## Protein abundance in the hippocampus of male mice on a control diet (rows 1–259 of 2855)

Hippocampi were dissected from male mice kept on a normal diet for six weeks and given PBS injections. These animals are the healthy control arm of a study on whether diet-induced fatty liver disease (MASLD) affects the brain, and whether a liver-targeted siRNA against the magnesium transporter CNNM4 reverses those effects. Proteins were measured by label-free mass spectrometry of whole tissue extracts.

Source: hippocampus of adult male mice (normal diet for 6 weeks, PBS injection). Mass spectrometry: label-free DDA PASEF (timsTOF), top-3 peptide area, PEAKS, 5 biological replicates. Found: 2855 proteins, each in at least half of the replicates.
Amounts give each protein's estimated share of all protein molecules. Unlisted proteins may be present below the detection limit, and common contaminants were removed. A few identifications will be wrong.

| rank | gene | accession | abundance (ppm) |
| --- | --- | --- | --- |
| 1 | Gapdh | P16858 | 21000 |
| 2 | Mbp | P04370 | 20000 |
| 3 | Actg1 | P63260 | 18000 |
| 4 | Atp1a3 | Q6PIC6 | 12000 |
| 5 | Basp1 | Q91XV3 | 11000 |
| 6 | Dpysl2 | O08553 | 11000 |
| 7 | Slc1a2 | P43006 | 10000 |
| 8 | Atp5f1a | Q03265 | 9300 |
| 9 | Aldoa | P05064 | 8800 |
| 10 | Plp1 | P60202 | 8600 |
| 11 | Mdh1 | P14152 | 8100 |
| 12 | Atp5f1b | P56480 | 7400 |
| 13 | Ckb | Q04447 | 7300 |
| 14 | Ywhaz | P63101 | 7200 |
| 15 | Syn1 | O88935 | 6900 |
| 16 | Atp1b1 | P14094 | 6800 |
| 17 | Camk2a | P11798 | 6700 |
| 18 | Mdh2 | P08249 | 6500 |
| 19 | Pkm | P52480 | 6400 |
| 20 | H4c1 | P62806 | 6200 |
| 21 | Tubb4a | Q9D6F9 | 6200 |
| 22 | Gnao1 | P18872 | 6100 |
| 23 | Eno1 | P17182 | 5600 |
| 24 | Syn2 | Q64332 | 5400 |
| 25 | Pgk1 | P09411 | 5200 |
| 26 | Thy1 | P01831 | 5100 |
| 27 | Cnp | P16330 | 5000 |
| 28 | Vdac1 | Q60932 | 5000 |
| 29 | Aco2 | Q99KI0 | 4900 |
| 30 | Calm1 | P0DP26 | 4800 |
| 31 | Tubb2a | Q7TMM9 | 4800 |
| 32 | Dnm1 | P39053 | 4700 |
| 33 | Tubb5 | P99024 | 4500 |
| 34 | Stxbp1 | O08599 | 4400 |
| 35 | Nsf | P46460 | 4400 |
| 36 | Hspa8 | P63017 | 4400 |
| 37 | Syt1 | P46096 | 4300 |
| 38 | Cltc | Q68FD5 | 4100 |
| 39 | Rab3a | P63011 | 4000 |
| 40 | Got2 | P05202 | 3900 |
| 41 | Syp | Q62277 | 3900 |
| 42 | Slc25a3 | Q8VEM8 | 3800 |
| 43 | Glul | P15105 | 3700 |
| 44 | Ywhae | P62259 | 3600 |
| 45 | Gpm6a | P35802 | 3500 |
| 46 | Tuba4a | P68368 | 3500 |
| 47 | Eno2 | P17183 | 3500 |
| 48 | Stx1b | P61264 | 3400 |
| 49 | Pgam1 | Q9DBJ1 | 3300 |
| 50 | Atp6v1a | P50516 | 3200 |
| 51 | Ywhag | P61982 | 3200 |
| 52 | Camk2b | P28652 | 3100 |
| 53 | Sptan1 | P16546 | 3100 |
| 54 | Atp6v1b2 | P62814 | 3100 |
| 55 | Hsp90aa1 | P07901 | 3000 |
| 56 | Got1 | P05201 | 3000 |
| 57 | Tubb3 | Q9ERD7 | 3000 |
| 58 | Ldhb | P16125 | 3000 |
| 59 | Hspd1 | P63038 | 3000 |
| 60 | Ppp3ca | P63328 | 2900 |
| 61 | Pcca | Q91ZA3 | 2900 |
| 62 | Atp1a2 | Q6PIE5 | 2800 |
| 63 | Gpi | P06745 | 2800 |
| 64 | Slc1a3 | P56564 | 2800 |
| 65 | Slc25a4 | P48962 | 2800 |
| 66 | Hba | P01942 | 2800 |
| 67 | Vdac2 | Q60930 | 2700 |
| 68 | Tpi1 | P17751 | 2600 |
| 69 | Idh3a | Q9D6R2 | 2500 |
| 70 | Crmp1 | P97427 | 2500 |
| 71 | Ywhab | Q9CQV8 | 2500 |
| 72 | Hsp90ab1 | P11499 | 2500 |
| 73 | Gstp1 | P19157 | 2500 |
| 74 | Gdi1 | P50396 | 2500 |
| 75 | Ckmt1 | P30275 | 2400 |
| 76 | Uqcrc2 | Q9DB77 | 2400 |
| 77 | Ncam1 | P13595 | 2300 |
| 78 | Hk1 | P17710 | 2300 |
| 79 | Nptn | P97300 | 2200 |
| 80 | Cfl1 | P18760 | 2200 |
| 81 | Vamp2 | P63044 | 2200 |
| 82 | Mtco2 | P00405 | 2100 |
| 83 | Ldha | P06151 | 2100 |
| 84 | Atp2b1 | G5E829 | 2100 |
| 85 | Nefl | P08551 | 2000 |
| 86 | Ppia | P17742 | 2000 |
| 87 | Tubb4b | P68372 | 2000 |
| 88 | Cntn1 | P12960 | 2000 |
| 89 | Cs | Q9CZU6 | 2000 |
| 90 | Atp6v0a1 | Q9Z1G4 | 2000 |
| 91 | Atp1a1 | Q8VDN2 | 2000 |
| 92 | Dld | O08749 | 2000 |
| 93 | Cyc1 | Q9D0M3 | 2000 |
| 94 | Map1b | P14873 | 2000 |
| 95 | Atp5f1c | Q91VR2 | 2000 |
| 96 | Sptbn1 | Q62261 | 2000 |
| 97 | Cox4i1 | P19783 | 2000 |
| 98 | Ywhah | P68510 | 2000 |
| 99 | Gpd2 | Q64521 | 1900 |
| 100 | Gnb1 | P62874 | 1900 |
| 101 | Actr3 | Q99JY9 | 1900 |
| 102 | Dlat | Q8BMF4 | 1900 |
| 103 | Camkv | Q3UHL1 | 1900 |
| 104 | Snap91 | Q61548 | 1800 |
| 105 | Atp5po | Q9DB20 | 1800 |
| 106 | Uba1 | Q02053 | 1800 |
| 107 | Vdac3 | Q60931 | 1800 |
| 108 | Ndufa4 | Q62425 | 1800 |
| 109 | Lsm4 | Q9QXA5 | 1800 |
| 110 | Rab3c | P62823 | 1800 |
| 111 | Ywhaq | P68254 | 1700 |
| 112 | Tnr | Q8BYI9 | 1700 |
| 113 | Map2 | P20357 | 1700 |
| 114 | Atp6v1e1 | P50518 | 1700 |
| 115 | Oxct1 | Q9D0K2 | 1700 |
| 116 | Pdha1 | P35486 | 1600 |
| 117 | Glud1 | P26443 | 1600 |
| 118 | Aldoc | P05063 | 1600 |
| 119 | Gnb2 | P62880 | 1600 |
| 120 | Capza2 | P47754 | 1600 |
| 121 | Nefm | P08553 | 1600 |
| 122 | Oxr1 | Q4KMM3 | 1600 |
| 123 | Suclg1 | Q9WUM5 | 1600 |
| 124 | Ncdn | Q9Z0E0 | 1600 |
| 125 | Gpm6b | P35803 | 1500 |
| 126 | Sv2b | Q8BG39 | 1500 |
| 127 | Pacsin1 | Q61644 | 1500 |
| 128 | Snap25 | P60879 | 1500 |
| 129 | Hnrnpk | P61979 | 1500 |
| 130 | Prkcg | P63318 | 1500 |
| 131 | Hspa12a | Q8K0U4 | 1500 |
| 132 | Eef1a1 | P10126 | 1500 |
| 133 | Ina | P46660 | 1400 |
| 134 | Gstm1 | P10649 | 1400 |
| 135 | Mog | Q61885 | 1400 |
| 136 | Sv2a | Q9JIS5 | 1400 |
| 137 | Atp1b2 | P14231 | 1400 |
| 138 | Slc25a11 | Q9CR62 | 1400 |
| 139 | Crym | O54983 | 1400 |
| 140 | Phb1 | P67778 | 1400 |
| 141 | Samm50 | Q8BGH2 | 1400 |
| 142 | Cap1 | P40124 | 1400 |
| 143 | Vsnl1 | P62761 | 1400 |
| 144 | Slc25a5 | P51881 | 1300 |
| 145 | Gdi2 | Q61598 | 1300 |
| 146 | Amph | Q7TQF7 | 1300 |
| 147 | Atp5mg | Q9CPQ8 | 1300 |
| 148 | Crip2 | Q9DCT8 | 1300 |
| 149 | Gap43 | P06837 | 1300 |
| 150 | Rps27a | P62983 | 1300 |
| 151 | Pygb | Q8CI94 | 1300 |
| 152 | Ank2 | Q8C8R3 | 1300 |
| 153 | Ca2 | P00920 | 1300 |
| 154 | Alb | P07724 | 1300 |
| 155 | Ap2m1 | P84091 | 1200 |
| 156 | Lsamp | Q8BLK3 | 1200 |
| 157 | Uchl1 | Q9R0P9 | 1200 |
| 158 | Tkt | P40142 | 1200 |
| 159 | Cd81 | P35762 | 1200 |
| 160 | Ppp2r1a | Q76MZ3 | 1200 |
| 161 | Atp6v1h | Q8BVE3 | 1200 |
| 162 | Slc25a12 | Q8BH59 | 1200 |
| 163 | Blmh | Q8R016 | 1200 |
| 164 | Pebp1 | P70296 | 1200 |
| 165 | Map6 | Q7TSJ2 | 1200 |
| 166 | Uqcrc1 | Q9CZ13 | 1200 |
| 167 | Cadm2 | Q8BLQ9 | 1200 |
| 168 | Iqsec1 | Q8R0S2 | 1200 |
| 169 | Sfxn3 | Q91V61 | 1200 |
| 170 | Acot7 | Q91V12 | 1200 |
| 171 | H2bc3 | Q64475 | 1200 |
| 172 | Pitpna | P53810 | 1200 |
| 173 | Uqcrfs1 | Q9CR68 | 1100 |
| 174 | Hnrnpa2b1 | O88569 | 1100 |
| 175 | Cycs | P62897 | 1100 |
| 176 | Ap2b1 | Q9DBG3 | 1100 |
| 177 | Mapk1 | P63085 | 1100 |
| 178 | Ndufs1 | Q91VD9 | 1100 |
| 179 | Pfkm | P47857 | 1100 |
| 180 | Map1a | Q9QYR6 | 1100 |
| 181 | Otub1 | Q7TQI3 | 1100 |
| 182 | Pdhb | Q9D051 | 1100 |
| 183 | Napb | P28663 | 1100 |
| 184 | Sucla2 | Q9Z2I9 | 1100 |
| 185 | Lgi1 | Q9JIA1 | 1100 |
| 186 | Rtn1 | Q8K0T0 | 1100 |
| 187 | Rab14 | Q91V41 | 1100 |
| 188 | Exoc4 | O35382 | 1100 |
| 189 | Hpca | P84075 | 1100 |
| 190 | Bcan | Q61361 | 1000 |
| 191 | Acat1 | Q8QZT1 | 1000 |
| 192 | Septin7 | O55131 | 1000 |
| 193 | Dlst | Q9D2G2 | 1000 |
| 194 | Atp6v0d1 | P51863 | 1000 |
| 195 | Gls | D3Z7P3 | 1000 |
| 196 | Slc6a1 | P31648 | 1000 |
| 197 | Wdr1 | O88342 | 1000 |
| 198 | Atp2a2 | O55143 | 1000 |
| 199 | Sod1 | P08228 | 1000 |
| 200 | Mapt | P10637 | 1000 |
| 201 | Eef1d | P57776 | 1000 |
| 202 | Immt | Q8CAQ8 | 990 |
| 203 | Stim2 | P83093 | 990 |
| 204 | Atp5pb | Q9CQQ7 | 980 |
| 205 | Add1 | Q9QYC0 | 970 |
| 206 | Pfkp | Q9WUA3 | 970 |
| 207 | Idh3g | P70404 | 970 |
| 208 | Actr2 | P61161 | 970 |
| 209 | Septin5 | Q9Z2Q6 | 960 |
| 210 | Rtn3 | Q9ES97 | 960 |
| 211 | Cpne6 | Q9Z140 | 950 |
| 212 | Cldn11 | Q60771 | 950 |
| 213 | Slc17a7 | Q3TXX4 | 940 |
| 214 | Dnm1l | Q8K1M6 | 940 |
| 215 | Dbn1 | Q9QXS6 | 940 |
| 216 | Vcp | Q01853 | 930 |
| 217 | Atp6v1d | P57746 | 930 |
| 218 | Nfasc | Q810U3 | 930 |
| 219 | Hspa5 | P20029 | 930 |
| 220 | Brsk2 | Q69Z98 | 920 |
| 221 | Cisd1 | Q91WS0 | 920 |
| 222 | Phgdh | Q61753 | 920 |
| 223 | Arpc1a | Q9R0Q6 | 910 |
| 224 | Sdha | Q8K2B3 | 900 |
| 225 | Ogdh | Q60597 | 890 |
| 226 | Ap2a2 | P17427 | 890 |
| 227 | Fh | P97807 | 880 |
| 228 | Myh10 | Q61879 | 880 |
| 229 | Arpc2 | Q9CVB6 | 880 |
| 230 | Atp2b2 | Q9R0K7 | 880 |
| 231 | Arhgdia | Q99PT1 | 870 |
| 232 | Arpc4 | P59999 | 870 |
| 233 | Prdx6 | O08709 | 870 |
| 234 | Atp2a1 | Q8R429 | 870 |
| 235 | Myh14 | Q6URW6 | 870 |
| 236 | Sirpa | P97797 | 860 |
| 237 | Slc25a22 | Q9D6M3 | 860 |
| 238 | Dpysl3 | Q62188 | 860 |
| 239 | Syngap1 | F6SEU4 | 850 |
| 240 | Dnajc5 | P60904 | 850 |
| 241 | Synj1 | Q8CHC4 | 850 |
| 242 | Gfap | P03995 | 850 |
| 243 | Wars1 | P32921 | 850 |
| 244 | Phb2 | O35129 | 850 |
| 245 | Phyhip | Q8K0S0 | 850 |
| 246 | Eif3m | Q99JX4 | 840 |
| 247 | Abat | P61922 | 840 |
| 248 | Aldh5a1 | Q8BWF0 | 840 |
| 249 | Ube3a | O08759 | 830 |
| 250 | Ncald | Q91X97 | 830 |
| 251 | Ndrg2 | Q9QYG0 | 820 |
| 252 | Hnrnpa3 | Q8BG05 | 820 |
| 253 | Rab2a | P53994 | 820 |
| 254 | Sirt2 | Q8VDQ8 | 820 |
| 255 | Pura | P42669 | 810 |
| 256 | Eef2 | P58252 | 810 |
| 257 | Atp5pd | Q9DCX2 | 810 |
| 258 | Cp | Q61147 | 810 |
| 259 | Ndufv1 | Q91YT0 | 810 |

Myelin proteins (Mbp, Plp1, Cnp) rank near the top alongside synaptic vesicle machinery such as synapsins, synaptophysin, synaptotagmin-1 and Rab3a, as expected for grey and white matter together. Astrocyte markers like the glutamate transporter Slc1a2 and glutamine synthetase are also abundant, reflecting glutamate recycling at excitatory synapses.